== DLD – Dihydrolipoyl dehydrogenase in Canis lupus ==

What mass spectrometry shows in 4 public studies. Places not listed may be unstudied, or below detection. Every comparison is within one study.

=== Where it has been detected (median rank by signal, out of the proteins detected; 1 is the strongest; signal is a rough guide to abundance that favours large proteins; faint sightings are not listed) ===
- mammary tumor; no. 180 of 2000 (1 study)
- endothelial colony-forming cells; no. 800 of 7200 (1 study)
- SI-6 cells (Canis lupus familiaris with Influenza A virus); no. 740 of 1300 (1 study)
- MDCK cells (Canis lupus familiaris with Influenza A virus); no. 740 of 1300 (1 study)

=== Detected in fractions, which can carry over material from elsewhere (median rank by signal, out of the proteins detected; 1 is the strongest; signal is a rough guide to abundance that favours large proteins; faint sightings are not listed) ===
- distal colon, mucus; no. 850 of 3600 (1 study)